Cycloheximide plus bortezomib in resting human naive T cells

Naive T cells from human blood were cultured unstimulated for 24 hours, with or without cycloheximide combined with the proteasome inhibitor PS-341 (bortezomib). Cycloheximide stops translation elongation, so no new protein is made. With proteasomal degradation also blocked, the combination shows how stable the existing proteome is in quiescent cells.

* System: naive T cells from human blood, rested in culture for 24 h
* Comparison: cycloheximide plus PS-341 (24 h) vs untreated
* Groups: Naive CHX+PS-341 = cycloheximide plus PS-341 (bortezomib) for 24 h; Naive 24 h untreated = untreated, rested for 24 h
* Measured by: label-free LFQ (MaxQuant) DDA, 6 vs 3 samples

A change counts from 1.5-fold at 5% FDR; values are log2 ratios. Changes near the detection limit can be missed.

Of 5312 proteins compared, none was higher and 1 lower in “Naive CHX+PS-341” than in “Naive 24 h untreated”.

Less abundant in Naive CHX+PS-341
* SEMA4D, Semaphorin-4D [-4.3, q=0.05]

Few proteins pass the test, consistent with much of the resting T cell proteome being maintained over a day without new synthesis or proteasomal turnover. Semaphorin-4D (CD100), a surface protein that can be shed by proteolytic cleavage, falls strongly.